Title: MUSK – Muscle, skeletal receptor tyrosine-protein kinase in Homo sapiens [O15146]

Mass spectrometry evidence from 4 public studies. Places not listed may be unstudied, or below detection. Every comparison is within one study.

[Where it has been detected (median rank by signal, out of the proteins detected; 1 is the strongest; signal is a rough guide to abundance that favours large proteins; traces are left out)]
- iPSC-derived dopaminergic neurons  #5200 of 8800 (1 study)

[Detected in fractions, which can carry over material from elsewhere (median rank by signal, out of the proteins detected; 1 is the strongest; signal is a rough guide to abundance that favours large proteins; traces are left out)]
- myoblasts, membranes  #720 of 3000 (1 study)
- myotubes, culture medium  #660 of 2500 (1 study)

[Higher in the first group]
- differentiation day 3 (72 h) vs proliferating myoblasts (day -1), in immortalized human KM155C25 skeletal muscle satellite cells: 1.5-fold (n=3)
- differentiation day 4 (96 h) vs proliferating myoblasts (day -1), in immortalized human KM155C25 skeletal muscle satellite cells: 1.8-fold (n=3)

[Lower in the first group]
- TGFb1 (20 ng/ml, 5 h) vs untreated, both with control siRNA, in conditioned medium of immortalized Duchenne muscular dystrophy human myotubes: 3.2-fold (n=3)
- TGFb1 (20 ng/ml, 5 h) vs untreated, both with SETDB1 knockdown, in conditioned medium of immortalized Duchenne muscular dystrophy human myotubes: 2.7-fold (n=3)